Gallus gallus R3HDM2 Uncharacterized protein [A0A1D5NWI9]

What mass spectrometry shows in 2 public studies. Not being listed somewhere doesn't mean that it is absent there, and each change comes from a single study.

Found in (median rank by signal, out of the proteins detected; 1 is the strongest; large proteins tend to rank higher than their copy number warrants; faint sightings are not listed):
bursa of Fabricius (Gallus gallus with Reticuloendotheliosis virus): no. 3300 of 5600 (1 study)

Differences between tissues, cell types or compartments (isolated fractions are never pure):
migrasomes (collagen) vs cell body — Gallus gallus embryo cells — 2× lower (n=3)
migrasomes (trypsin) vs cell body — Gallus gallus embryo cells — 1.9× lower (n=2)